# Ccdc81 Coiled-coil domain-containing protein 81 in Mus musculus

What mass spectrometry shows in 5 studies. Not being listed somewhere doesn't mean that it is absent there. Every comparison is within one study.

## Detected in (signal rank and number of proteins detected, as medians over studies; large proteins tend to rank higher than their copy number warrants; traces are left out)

sperm: no. 1400 of 4600 (2 studies, 710 to 2100)
testis: no. 5500 of 8400 (1 study)

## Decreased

Tmem232 knockout vs wild type [sperm from the cauda epididymis of 8-week-old male mice]: 4.9x (n=3)

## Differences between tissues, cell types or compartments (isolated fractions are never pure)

pDC vs cDC1 [Mus musculus]: 2.3x lower (n=4)
pDC vs cDC2 [Mus musculus]: 15x higher (n=4)